# DHRS7B, Dehydrogenase/reductase SDR family member 7B in Bos taurus [Q3T0R4]

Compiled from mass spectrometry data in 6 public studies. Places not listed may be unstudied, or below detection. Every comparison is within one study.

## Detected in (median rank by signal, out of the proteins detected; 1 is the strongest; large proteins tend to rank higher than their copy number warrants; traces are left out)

* kidney  no. 1000 of 5200 (1 study)
* embryo  no. 640 of 1700 (1 study)
* 4-6 cell embryo  no. 760 of 1600 (1 study)
* sperm  no. 1300 of 2500 (1 study)
* 8-12 cell embryo  no. 1100 of 1600 (1 study)
* myoblasts  no. 2500 of 4800 (1 study)
* granulosa cells  no. 2500 of 4100 (1 study)